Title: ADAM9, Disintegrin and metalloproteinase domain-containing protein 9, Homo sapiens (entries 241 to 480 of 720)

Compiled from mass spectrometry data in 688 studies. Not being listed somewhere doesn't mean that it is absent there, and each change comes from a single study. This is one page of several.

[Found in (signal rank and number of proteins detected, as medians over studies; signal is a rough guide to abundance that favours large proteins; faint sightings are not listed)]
• 92-1 cells — rank 1800 of 2900 (1 study)
• PL45 cells — rank 1700 of 2500 (1 study)
• A673 cells — rank 2600 of 5900 (2 studies, 2100 to 3200)
• myospheres — rank 1700 of 2500 (1 study)
• BT40 cells — rank 2400 of 4600 (1 study)
• Hep3B2.1-7 cells — rank 2800 of 6600 (1 study)
• PEO1 cells — rank 2700 of 6300 (1 study)
• monocyte-derived mature dendritic cells (Homo sapiens with Human alphaherpesvirus 1) — rank 2200 of 3900 (1 study)
• giant cell tumor of bone cells — rank 2900 of 7000 (1 study)
• RPTEC/TERT1 cells — rank 2000 of 3300 (2 studies, 1800 to 2200)
• platelets — rank 2100 of 3500 (2 studies, 2000 to 2200)
• prostate tumor orthograft (Homo sapiens with Mus musculus) — rank 1900 of 3000 (1 study)
• skeletal muscle myotubes — rank 2000 of 3400 (2 studies, 2000 to 2100)
• microglia — rank 3000 of 7200 (1 study)
• midbrain organoids — rank 2800 of 6300 (1 study)
• Caco-2 cells (Homo sapiens with Severe acute respiratory syndrome coronavirus 2) — rank 2500 of 5200 (3 studies, 2200 to 3100)
• LPS141 cells — rank 2900 of 6600 (1 study)
• melanoma cells — rank 3000 of 7400 (1 study)
• Caki-1 cells — rank 2100 of 3400 (1 study)
• cancer cell lines — rank 2900 of 6600 (1 study)
• H1975 cells — rank 2000 of 3000 (1 study)
• NIH:OVCAR-3 cells — rank 2500 of 4900 (1 study)
• H1299 cells — rank 3100 of 7300 (3 studies, 2700 to 3100)
• LS174T cells — rank 2500 of 4700 (2 studies, 2400 to 2700)
• pancreatic tumor epithelium — rank 2100 of 3200 (1 study)
• mature monocyte-derived dendritic cells (Homo sapiens with human herpesvirus 2) — rank 2300 of 3800 (1 study)
• SW620 cells — rank 3000 of 6800 (3 studies, 1800 to 3600)
• C-28/I2 cells — rank 2300 of 3800 (1 study)
• 22Rv1 cells — rank 2600 of 5100 (5 studies, 1400 to 4200)
• meibomian gland carcinoma cells — rank 2300 of 3800 (1 study)
• MelJuSo cells — rank 3000 of 6700 (1 study)
• mature monocyte-derived dendritic cells — rank 2300 of 3800 (1 study)
• esophagus — rank 2900 of 6000 (1 study)
• THP-1 macrophages — rank 2800 of 5500 (6 studies, 2000 to 3600)
• BE(2)-C cells — rank 3300 of 7400 (1 study)
• hepatocyte-like cells — rank 2200 of 3300 (1 study)
• colon mucosa — rank 2700 of 4900 (1 study)
• OVCAR-3 cells — rank 3600 of 8700 (2 studies, 3100 to 4000)
• lentoid bodies — rank 3600 of 8700 (1 study)
• synovial membrane — rank 3200 of 7000 (1 study)
• SW480 cells — rank 3200 of 6900 (7 studies, 1500 to 5500)
• trophectoderm-like cells — rank 3600 of 8600 (1 study)
• cultured cancer cells — rank 3500 of 8300 (1 study)
• HaCaT cells — rank 3500 of 8400 (3 studies, 1400 to 4200)
• HPNE cells — rank 2700 of 4900 (1 study)
• neural stem cells — rank 3600 of 8400 (2 studies, 1800 to 5400)
• interventricular septum — rank 2900 of 5400 (1 study)
• SCaBER cells — rank 2900 of 5400 (1 study)
• pancreatic duct-like organoids — rank 2800 of 5200 (2 studies, 2500 to 3200)
• DAOY cells — rank 3300 of 7000 (1 study)
• U-87 MG cells — rank 3500 of 7900 (2 studies, 2900 to 4200)
• umbilical vein endothelial cells — rank 3100 of 6200 (2 studies)
• BLM cells — rank 3500 of 7700 (1 study)
• mature monocyte-derived dendritic cells (Homo sapiens with human herpesvirus 1) — rank 2500 of 3800 (1 study)
• HMEC-1 cells — rank 2300 of 3300 (1 study)
• jejunal enteroids — rank 3300 of 6700 (1 study)
• hepatic progenitor cells — rank 2300 of 3400 (1 study)
• RKO cells — rank 3400 of 7000 (3 studies, 2700 to 4800)
• iPSC-derived cardiomyocytes — rank 3800 of 8800 (2 studies, 3400 to 4100)
• iPSC-derived microglia — rank 3300 of 6700 (2 studies, 2200 to 4400)
• HEK293T cells — rank 3400 of 7000 (13 studies, middle half 2800 to 4300)
• dental pulp stem cells — rank 2700 of 4400 (1 study)
• WM239A cells — rank 3500 of 7200 (1 study)
• prostate cancer organoids — rank 3400 of 7100 (1 study)
• pancreatic tumor — rank 3700 of 8200 (2 studies, 3500 to 3900)
• 143B cells — rank 2800 of 4500 (1 study)
• VCaP cells — rank 3300 of 6300 (2 studies, 2700 to 3800)
• LNCaP cells — rank 3300 of 6300 (5 studies, 1600 to 5300)
• A549 cells (Homo sapiens with Influenza A virus) — rank 3900 of 8800 (2 studies, 3400 to 4400)
• HFF-1 cells — rank 3500 of 7200 (2 studies, 3400 to 3700)
• osteosarcoma cells — rank 3500 of 7100 (1 study)
• KGN cells — rank 2800 of 4600 (2 studies, 2600 to 3100)
• A2780 cells — rank 3600 of 7600 (2 studies, 2800 to 4500)
• KYSE-270 cells — rank 3800 of 8300 (1 study)
• MCF7 cells — rank 3600 of 7300 (10 studies, middle half 2000 to 4100)
• CHME3 cells — rank 2600 of 3800 (1 study)
• LM3 cells — rank 3100 of 5300 (1 study)
• EA.hy926 cells — rank 3800 of 7900 (2 studies, 2200 to 5300)
• MCF10A cells — rank 3600 of 7200 (5 studies, 2100 to 4200)
• intracellular in epithelial cells (Pseudomonas aeruginosa with Homo sapiens) — rank 2800 of 4200 (1 study)
• D283 Med cells — rank 4200 of 9600 (1 study)
• HBEC3-KT cells — rank 2900 of 4600 (1 study)
• lung adenocarcinoma cells — rank 3600 of 7100 (2 studies, 3100 to 4200)
• OV81.2 cells — rank 3700 of 7200 (1 study)
• metastatic pancreatic ductal adenocarcinoma tumor — rank 3600 of 7000 (1 study)
• Huh7 cells (Homo sapiens with MERS coronavirus) — rank 3600 of 6900 (1 study)
• Flp-In T-REx 293 cells — rank 4000 of 8300 (1 study)
• kidney — rank 2900 of 4500 (1 study)
• limbal epithelial stem cells — rank 2800 of 4100 (1 study)
• NCI-H2030 cells — rank 3500 of 6200 (1 study)
• cortical organoids — rank 3100 of 4900 (1 study)
• HEK293 cells — rank 3800 of 7200 (20 studies, middle half 3200 to 4400)
• ovarian tumor — rank 4200 of 8900 (1 study)
• pancreas — rank 3500 of 6300 (2 studies, 3500 to 3600)
• diffuse intrinsic pontine glioma cells — rank 2900 of 4100 (1 study)
• skin — rank 3300 of 5400 (1 study)
• patient-derived tumoroids — rank 3700 of 6600 (1 study)
• pancreatic islets — rank 3400 of 5800 (2 studies, 2200 to 4600)
• transplanted colon organoids — rank 3700 of 6700 (1 study)
• HepG2 cells — rank 4000 of 7700 (13 studies, middle half 3100 to 4400)
• PC-3 cells — rank 3900 of 7500 (5 studies, 2600 to 4300)
• ovarian carcinoma — rank 3000 of 4400 (1 study)
• HFFF-TERT fibroblasts (Homo sapiens with human cytomegalovirus) — rank 3500 of 5800 (1 study)
• CaOV3 cells — rank 3200 of 5000 (1 study)
• lung tumor — rank 3800 of 6800 (2 studies, 3100 to 4400)
• embryoid bodies — rank 3900 of 7200 (1 study)
• iPSC-derived myoblasts — rank 3500 of 5700 (1 study)
• SH-SY5Y cells — rank 4300 of 8900 (4 studies, 2100 to 5300)
• 293T cells — rank 4000 of 7600 (1 study)
• kidney tubules — rank 3200 of 5000 (1 study)
• THP-1 cells — rank 3200 of 4900 (2 studies, 2600 to 3900)
• 293T cells (Homo sapiens with Severe acute respiratory syndrome coronavirus 2) — rank 4000 of 7600 (1 study)
• LGG275 astrocytoma cells — rank 3400 of 5300 (1 study)
• N/TERT keratinocytes — rank 3200 of 4700 (1 study)
• high-grade glioma — rank 3200 of 4600 (1 study)
• organotypic epidermis — rank 3900 of 6700 (1 study)
• TIG-3 cells — rank 3900 of 6700 (1 study)
• colon goblet cells — rank 3900 of 6800 (1 study)
• PSN1 cells — rank 4500 of 8900 (1 study)
• HFF-1 cells (Homo sapiens with Human betaherpesvirus 5) — rank 3400 of 5100 (1 study)
• myotubes — rank 3300 of 4800 (1 study)
• MD55A3 cells — rank 4200 of 7700 (1 study)
• A375 cells — rank 4000 of 6800 (5 studies, 3000 to 4700)
• HAP1 cells — rank 4100 of 7100 (8 studies, middle half 3600 to 4900)
• T47D cells — rank 3800 of 5900 (1 study)
• induced pluripotent stem cells — rank 4200 of 7200 (1 study)
• colorectal cancer organoids — rank 4000 of 6400 (1 study)
• iPSC-derived neurons — rank 4500 of 8100 (3 studies, 4300 to 4900)
• NALM-6 cells — rank 4500 of 8100 (1 study)
• liver metastasis — rank 4200 of 7000 (1 study)
• liver spheroids — rank 3900 of 5900 (1 study)
• SK-N-BE(2) cells — rank 4200 of 6800 (2 studies, 3600 to 4800)
• induced neurons — rank 4600 of 8000 (2 studies, 4200 to 5000)
• SK-MEL-2 cells — rank 4300 of 6600 (1 study)
• embryonic stem cells — rank 5100 of 9300 (2 studies, 4600 to 5600)
• TT cells — rank 4800 of 8100 (1 study)
• exocrine pancreas — rank 4400 of 6700 (1 study)
• lung — rank 5100 of 8800 (3 studies, 3100 to 5600)
• K562 cells — rank 4800 of 7800 (4 studies, 3100 to 5600)
• skin organoid epidermis — rank 4600 of 7100 (1 study)
• KBM-7 cells — rank 4800 of 7500 (1 study)
• head and neck squamous cell carcinoma tumor — rank 5500 of 9200 (1 study)
• T-REx-293 cells — rank 5900 of 8900 (1 study)
• COR-L24 cells — rank 5700 of 8500 (1 study)
• LP-1 cells — rank 5700 of 8100 (1 study)

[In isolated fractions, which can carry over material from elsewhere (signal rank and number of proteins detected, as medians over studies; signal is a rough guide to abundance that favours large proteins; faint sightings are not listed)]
• MRC-5 cells, membranes — rank 110 of 2800 (1 study)
• pancreatic cancer cell lines, cell surface — rank 120 of 3600 (1 study)
• N/TERT keratinocytes, cell surface — rank 120 of 2800 (1 study)
• WI-26 fibroblasts, culture medium — rank 130 of 2000 (1 study)
• myoblasts, membranes — rank 160 of 3000 (1 study)
• HFFF-TERT fibroblasts, cell surface — rank 150 of 1900 (2 studies)
• BxPC-3 cells, culture medium — rank 180 of 2600 (1 study)
• iPSC-derived astrocytes, culture medium — rank 200 of 3100 (1 study)
• cardiac fibroblasts, culture medium — rank 45 of 160 (1 study)
• colorectal cancer organoids, culture medium — rank 220 of 3700 (1 study)
• kidney organoids, cell surface — rank 75 of 350 (1 study)
• MHCC97L cells, culture medium — rank 150 of 1100 (1 study)
• OVCAR-8 cells, cell surface — rank 170 of 1300 (1 study)
• nasal epithelial cells, mucus — rank 300 of 4000 (1 study)
• HaCaT cells, cell surface — rank 170 of 1100 (1 study)
• HUVEC, culture medium — rank 290 of 3100 (1 study)
• HF-TERT fibroblasts, cell surface (Homo sapiens with human cytomegalovirus) — rank 220 of 1700 (1 study)
• KM12L4a cells, culture medium — rank 280 of 2700 (1 study)
• H1975 cells, culture medium — rank 140 of 640 (1 study)
• HBEC34-KT cells, culture medium — rank 200 of 1400 (1 study)
• LS1034 cells, culture medium — rank 420 of 5700 (1 study)
• HCC4011 cells, culture medium — rank 160 of 850 (1 study)
• iPSC-derived astrocytes, extracellular vesicles (Homo sapiens with JC polyomavirus) — rank 350 of 3600 (1 study)
• MCF10A cells, extracellular vesicles — rank 260 of 2100 (1 study)
• RPE-1 cells, culture medium — rank 120 of 410 (1 study)
• pancreatic stellate cells, cell surface — rank 250 of 1800 (1 study)
• HS-5 cells, culture medium — rank 260 of 1900 (1 study)
• seminal plasma, extracellular vesicles — rank 290 of 2200 (1 study)
• AGS cells, extracellular vesicles — rank 230 of 1400 (1 study)
• iPSC-derived astrocytes, extracellular vesicles — rank 370 of 3600 (1 study)
• colorectal cancer cell lines, culture medium — rank 390 of 4100 (1 study)
• dental pulp stem cells, culture medium — rank 300 of 2300 (1 study)
• H1703 cells, culture medium — rank 220 of 1100 (1 study)
• PC-3 cells, extracellular vesicles — rank 190 of 830 (2 studies, 180 to 200)
• cancer-associated fibroblasts, culture medium — rank 420 of 4100 (1 study)
• bone marrow mesenchymal stem cells, culture medium — rank 190 of 870 (1 study)
• stem cells from human exfoliated deciduous teeth, culture medium — rank 310 of 2100 (1 study)
• bone marrow mesenchymal stromal cells, culture medium — rank 300 of 1900 (1 study)
• MIA PaCa-2 cells, culture medium — rank 360 of 2600 (2 studies, 320 to 390)
• keratinocytes, culture medium — rank 290 of 1600 (1 study)
• fibroblasts, organelles — rank 580 of 6700 (1 study)
• mesenchymal stem cells, culture medium — rank 220 of 950 (1 study)
• fibroblasts, organelles (Homo sapiens with Murine respirovirus) — rank 600 of 6700 (1 study)
• MDA-MB-231 cells, extracellular vesicles — rank 310 of 1800 (5 studies, 250 to 560)
• Caco-2 cells, extracellular vesicles — rank 310 of 1700 (1 study)
• glioblastoma cells, culture medium — rank 370 of 2400 (1 study)
• HCT116 cells, culture medium — rank 390 of 2500 (1 study)
• bronchial epithelial cells, mucus — rank 500 of 4000 (1 study)
• AGS cells, extracellular vesicles (Homo sapiens with Helicobacter pylori) — rank 320 of 1600 (1 study)
• vascular smooth muscle cells, extracellular vesicles — rank 500 of 3900 (1 study)
• COLO 205 cells, extracellular vesicles — rank 370 of 2100 (1 study)
• HEK293T cells, extracellular vesicles — rank 410 of 2300 (4 studies, 99 to 550)
• mesenchymal stromal cells, extracellular vesicles — rank 420 of 2200 (1 study)
• HEK293T cells, culture medium — rank 360 of 1600 (1 study)
• cardiac progenitor cells, extracellular vesicles — rank 300 of 1100 (1 study)
• myotubes, culture medium — rank 480 of 2500 (1 study)
• HEK293T cells, REEP5-positive ER membrane vesicles — rank 610 of 3700 (1 study)
• pancreatic cancer cell lines, culture medium — rank 550 of 2900 (2 studies, 190 to 910)
• MDA-MB-231 cells, culture medium — rank 570 of 3000 (1 study)
• T128 cells, cell surface — rank 550 of 2800 (1 study)
• pancreatic ductal adenocarcinoma cells, secretome — rank 590 of 3100 (1 study)
• ASC52telo cells, extracellular vesicles — rank 650 of 3700 (1 study)
• lung cancer cell lines, culture medium — rank 690 of 4100 (1 study)
• AsPC-1 cells, culture medium — rank 400 of 1300 (1 study)
• PANC-1 cells, culture medium — rank 590 of 2800 (1 study)
• urine, extracellular vesicles — rank 430 of 1500 (1 study)
• fibroblasts, culture medium — rank 460 of 1700 (1 study)
• SHEP21N cells, membranes — rank 630 of 3200 (1 study)
• PNT2 cells, membranes — rank 620 of 3000 (1 study)
• COLO 205 cells, culture medium — rank 540 of 2200 (1 study)
• pancreatic stellate cells, culture medium — rank 560 of 2100 (1 study)
• engineered vascular tissue, ECM-enriched extract (guanidine) — rank 1100 of 7800 (1 study)
• engineered vascular tissue, soluble extract — rank 1100 of 8100 (1 study)
• fibroblasts, nucleus (Homo sapiens with Murine respirovirus) — rank 1100 of 6600 (1 study)
• Jurkat cells, extracellular vesicles — rank 790 of 3600 (1 study)
• SK-N-AS cells, plasma membrane — rank 890 of 4400 (1 study)
• fibroblasts, nucleus — rank 1100 of 6600 (1 study)
• HIPEC cells, extracellular vesicles — rank 650 of 2200 (1 study)
• SEM cells, cell surface — rank 680 of 2400 (1 study)
• glioblastoma cells, mitochondria-associated membranes — rank 1200 of 7500 (1 study)
• HCT116 cells, membranes — rank 940 of 3800 (1 study)
• rhabdomyosarcoma cells, membranes — rank 1100 of 4500 (1 study)
• HNSCC cell lines, culture medium — rank 880 of 3000 (1 study)
• SW480 cells, culture medium — rank 1200 of 5100 (1 study)
• LAPC-4 cells, extracellular vesicles — rank 1300 of 5600 (1 study)
• retinal pigment epithelium, mitochondria-enriched fraction — rank 1100 of 4100 (1 study)
• amniotic fluid, extracellular vesicles — rank 1100 of 4100 (2 studies, 870 to 1400)
• HEK293T cells, microsomes — rank 1600 of 6400 (1 study)
• HEK293 cells, mitochondria — rank 1900 of 7000 (2 studies, 1800 to 2000)
• IMR-90 cells, soluble fraction — rank 1900 of 7100 (1 study)

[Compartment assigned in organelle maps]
• plasma membrane — MRC-5 cells, fibroblasts, HFFF2 cells, U2OS cells, THP-1 cells, A549 cells

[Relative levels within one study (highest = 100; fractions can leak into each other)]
• kidney cancer cell lines 100, biliary tract cancer cell lines 91, central nervous system cancer cell lines 81, upper aerodigestive tract cancer cell lines 77, down to haematopoietic and lymphoid cancer cell lines 13
• BT-549 cells 100, HCC1569 cells 34, HCC1954 cells 31, HCC1937 cells 26, down to MCF7 cells 16
• BT-20 cells 100, HCC38 cells 89, HCC1143 cells 73, MDA-MB-157 cells 68, down to MCF7 cells 37
• BT-549 cells 100, MDA-MB-231 cells 41, HCC1937 cells 34, SUM185PE cells 33, down to MDA-MB-453 cells 19